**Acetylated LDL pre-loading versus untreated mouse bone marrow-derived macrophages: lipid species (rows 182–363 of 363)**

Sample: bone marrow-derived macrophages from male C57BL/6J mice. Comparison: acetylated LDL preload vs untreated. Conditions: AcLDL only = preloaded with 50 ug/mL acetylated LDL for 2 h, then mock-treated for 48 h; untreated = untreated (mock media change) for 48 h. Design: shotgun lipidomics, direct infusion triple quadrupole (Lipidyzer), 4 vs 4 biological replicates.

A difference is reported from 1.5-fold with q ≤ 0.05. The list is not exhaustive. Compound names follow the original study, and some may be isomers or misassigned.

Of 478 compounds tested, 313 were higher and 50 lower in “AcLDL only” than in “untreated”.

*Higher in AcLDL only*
compound	factor	replicates_agreeing	q
TG 16:1_38:4	9x	4/4	1e-11
TG 18:1_40:4	8.6x	4/4	4e-12
TG 20:4_38:3	8.4x	4/4	2e-10
TG 16:0_32:1	8.3x	4/4	5e-13
TG 16:0_34:1	8.3x	4/4	2e-13
TG 20:3_34:0	8.3x	4/4	1e-12
TG 20:4_38:4	8.3x	4/4	3e-13
TG 16:0_38:0	8.2x	4/4	5e-12
TG 18:1_32:0	8.2x	4/4	1e-13
TG 22:5_36:1	8.1x	4/4	4e-12
TG 18:0_31:0	8x	4/4	1e-12
PE 18:2/22:6	8x	4/4	2e-09
PE 18:0/18:2	8x	4/4	4e-12
DG 18:1_18:2	7.8x	4/4	5e-12
TG 18:1_40:6	7.7x	4/4	3e-12
PC 18:0/18:2	7.7x	4/4	2e-13
TG 15:0_32:0	7.6x	4/4	7e-12
DG 18:0_18:2	7.5x	4/4	3e-11
SM 18:1;O2/14:0	7.4x	4/4	2e-13
TG 15:0_34:1	7.3x	4/4	9e-12
PC 18:1/18:2	7.3x	4/4	4e-13
TG 16:0_35:0	7.3x	4/4	4e-13
TG 18:1_36:2	7.3x	4/4	3e-13
TG 18:1_40:5	7.2x	4/4	3e-12
TG 20:0_34:1	7.2x	4/4	6e-13
TG 17:0_36:2	7.1x	4/4	5e-12
TG 14:0_36:0	7.1x	4/4	1e-11
TG 17:0_32:0	7.1x	4/4	3e-13
TG 20:3_34:1	7x	4/4	2e-12
TG 18:1_37:4	7x	4/4	9e-11
TG 16:1_32:0	6.9x	4/4	2e-11
TG 18:2_35:2	6.9x	4/4	1e-11
TG 17:0_34:0	6.8x	4/4	8e-12
TG 20:1_32:0	6.7x	4/4	2e-12
TG 18:1_33:0	6.7x	4/4	4e-12
TG 14:0_36:1	6.6x	4/4	2e-12
TG 16:1_36:2	6.6x	4/4	3e-11
TG 18:0_38:2	6.6x	4/4	2e-11
TG 16:0_36:0	6.6x	4/4	7e-13
TG 14:0_32:1	6.6x	4/4	8e-11
TG 18:0_33:0	6.6x	4/4	2e-12
TG 16:0_36:7	6.5x	4/4	2e-11
TG 22:5_32:1	6.5x	4/4	2e-11
TG 16:0_37:2	6.5x	4/4	2e-11
TG 16:0_35:1	6.5x	4/4	8e-13
TG 16:1_38:5	6.4x	4/4	2e-09
TG 18:0_33:1	6.4x	4/4	1e-11
TG 16:0_36:1	6.3x	4/4	8e-13
TG 16:0_40:1	6.3x	4/4	2e-11
TG 18:1_40:2	6.3x	4/4	2e-12
TG 18:0_34:0	6.2x	4/4	1e-12
TG 16:0_38:1	6.2x	4/4	3e-12
TG 18:0_34:1	6.2x	4/4	1e-12
TG 15:0_34:0	6x	4/4	8e-12
PC 18:2/20:3	5.9x	4/4	2e-10
PC 18:2/16:1	5.9x	4/4	1e-12
TG 18:1_37:3	5.8x	4/4	3e-12
TG 20:1_36:2	5.7x	4/4	6e-12
TG 20:4_38:5	5.7x	4/4	3e-10
LPC 18:2	5.7x	4/4	2e-11
TG 18:0_32:1	5.6x	4/4	5e-12
TG 18:1_34:0	5.6x	4/4	1e-12
TG 18:1_31:1	5.5x	4/4	1e-08
TG 22:5_36:4	5.3x	4/4	2e-10
TG 20:1_30:0	5.2x	4/4	3e-09
PE O-18:0/18:2	5.2x	4/4	4e-10
TG 14:0_35:1	5.1x	4/4	1e-08
TG 18:1_33:1	5.1x	4/4	6e-12
TG 20:3_36:1	5.1x	4/4	6e-11
TG 18:1_32:1	5x	4/4	4e-12
TG 16:1_35:2	5x	4/4	1e-08
TG 18:1_35:0	4.9x	4/4	7e-11
TG 18:1_29:0	4.8x	4/4	5e-08
TG 16:0_37:1	4.8x	4/4	3e-10
PE 18:1/18:2	4.7x	4/4	2e-10
TG 18:1_34:1	4.7x	4/4	4e-12
TG 20:1_32:1	4.5x	4/4	8e-11
TG 17:0_34:1	4.5x	4/4	9e-12
TG 18:0_36:1	4.5x	4/4	6e-12
TG 15:0_36:1	4.5x	4/4	2e-09
TG 18:1_38:0	4.5x	4/4	2e-11
TG 16:1_30:0	4.4x	4/4	1e-08
TG 16:1_34:0	4.4x	4/4	3e-11
PE 16:0/14:0	4.4x	4/4	2e-07
TG 20:1_34:0	4.3x	4/4	1e-11
TG 18:0_36:0	4.3x	4/4	3e-10
TG 18:1_38:2	4.3x	4/4	3e-11
TG 18:1_40:1	4.2x	4/4	1e-11
TG 16:1_34:1	4.2x	4/4	1e-11
TG 17:0_36:1	4.1x	4/4	1e-10
TG 18:0_35:1	4x	4/4	3e-11
TG 22:5_38:5	4x	4/4	3e-10
TG 16:1_33:0	3.9x	4/4	2e-09
PE 16:0/20:2	3.8x	4/4	4e-10
TG 18:1_36:0	3.8x	4/4	2e-11
TG 16:1_38:2	3.7x	4/4	3e-09
TG 20:1_34:1	3.7x	4/4	4e-10
PE 18:2/20:4	3.6x	4/4	4e-09
PC 16:0/20:2	3.6x	4/4	1e-11
PE P-18:1/18:2	3.5x	4/4	3e-09
TG 18:1_30:1	3.5x	4/4	9e-09
TG 18:1_37:2	3.5x	4/4	7e-10
PC 18:2/20:1	3.5x	4/4	9e-09
TG 16:1_33:1	3.4x	4/4	6e-09
TG 18:1_36:1	3.4x	4/4	4e-11
PC 16:0/22:6	3.3x	4/4	4e-11
PC 16:0/20:4	3.3x	4/4	5e-11
PE 17:0/20:4	3.2x	2/2	3e-07
TG 16:1_32:1	3.1x	4/4	4e-09
PE 16:0/22:4	3.1x	4/4	4e-09
PE 16:0/16:0	3.1x	4/4	2e-08
TG 16:1_36:1	3x	4/4	3e-09
TG 16:1_35:1	3x	4/4	2e-08
TG 20:1_36:1	3x	4/4	8e-10
TG 17:0_32:1	3x	4/4	5e-09
TG 20:4_36:4	3x	4/4	3e-09
PE 16:0/22:6	3x	4/4	8e-08
TG 18:1_37:1	2.9x	4/4	9e-07
PE 16:0/20:4	2.9x	4/4	4e-09
TG 16:1_36:0	2.9x	4/4	2e-08
PC 16:0/16:0	2.9x	4/4	6e-11
TG 16:1_31:0	2.7x	4/4	2e-08
DG 14:0_18:1	2.7x	4/4	6e-07
FA 20:5	2.7x	4/4	7e-09
TG 18:1_35:1	2.6x	4/4	5e-09
TG 17:0_30:0	2.5x	4/4	1e-07
LPE 18:2	2.5x	4/4	1e-07
FA 18:2	2.5x	4/4	4e-10
PC 16:0/18:3	2.5x	4/4	6e-07
DG 16:0_22:6	2.5x	2/2	5e-06
PE 18:2/20:3	2.5x	3/3	1e-05
DG 14:0_16:0	2.4x	4/4	3e-07
PE O-16:0/18:2	2.4x	4/4	5e-07
PE 18:0/22:6	2.4x	4/4	5e-07
PE P-16:0/22:4	2.4x	4/4	2e-08
PE 18:0/20:4	2.4x	4/4	6e-08
PC 14:0/20:4	2.4x	4/4	7e-08
PE 18:0/22:4	2.3x	4/4	4e-08
TG 20:5_34:2	2.2x	3/3	1e-06
TG 12:0_36:4	2.2x	4/4	0.0004
SM 18:1;O2/20:0	2.2x	4/4	6e-10
PC 16:0/22:4	2.1x	4/4	7e-08
PE P-16:0/18:2	2.1x	4/4	9e-08
TG 20:5_36:1	2.1x	4/4	6e-07
PE 14:0/20:4	2x	4/4	0.001
PC 18:0/22:6	2x	4/4	1e-07
PC 16:0/14:0	2x	4/4	1e-08
DG 18:0_22:6	2x	2/2	2e-05
PC 16:0/18:0	2x	4/4	1e-08
PC 17:0/20:4	2x	4/4	8e-06
DG 16:0_16:0	2x	4/4	6e-07
TG 14:1_34:1	1.9x	4/4	4e-07
SM 18:1;O2/20:1	1.9x	4/4	2e-08
PC 18:0/20:0	1.9x	4/4	7e-05
FA 20:2	1.9x	4/4	3e-08
DG 16:0_18:1	1.9x	4/4	4e-06
PE O-16:0/22:4	1.9x	4/4	3e-06
PC 18:0/20:4	1.9x	4/4	1e-07
PE P-18:0/18:2	1.9x	4/4	1e-06
DG 18:1_22:6	1.8x	2/2	0.001
PE O-16:0/20:4	1.8x	4/4	3e-06
FA 20:4	1.8x	4/4	7e-08
PE P-16:0/20:4	1.8x	4/4	2e-06
PE 18:0/18:0	1.8x	4/4	2e-05
PC 16:0/22:5	1.8x	4/4	3e-06
PE O-18:0/20:4	1.7x	4/4	7e-06
TG 12:0_34:1	1.7x	4/4	4e-05
SM 18:1;O2/18:1	1.7x	4/4	8e-07
PE O-18:0/22:6	1.7x	4/4	0.001
PC 18:1/22:6	1.6x	4/4	3e-06
LPC 16:0	1.6x	4/4	1e-06
PE P-18:0/22:4	1.6x	4/4	2e-06
PE O-18:0/16:0	1.6x	4/4	2e-05
LPC 18:0	1.6x	4/4	4e-06
PE P-16:0/22:6	1.6x	4/4	0.0002
LPC 20:4	1.6x	4/4	9e-05
PE 18:0/16:0	1.5x	4/4	0.0003
SM 18:1;O2/16:0	1.5x	4/4	3e-07
TG 12:0_36:2	1.5x	4/4	0.008
SM 18:1;O2/22:1	1.5x	4/4	5e-07
PE P-18:0/20:4	1.5x	4/4	2e-05
PE O-16:0/22:6	1.5x	4/4	0.001